**Macaca fascicularis SCG2 – Secretogranin-2 [Q4R5E9]**

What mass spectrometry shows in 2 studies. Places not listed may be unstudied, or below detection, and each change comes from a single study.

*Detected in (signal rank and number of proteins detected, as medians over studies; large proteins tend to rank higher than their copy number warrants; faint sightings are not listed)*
  spinal cord [no. 950 of 5200 (1 study)]
  cerebral cortex [no. 1500 of 5300 (1 study)]

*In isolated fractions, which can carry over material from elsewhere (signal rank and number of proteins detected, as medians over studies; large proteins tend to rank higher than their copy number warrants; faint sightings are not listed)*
  cerebral cortex, synaptosomes [no. 470 of 7900 (1 study)]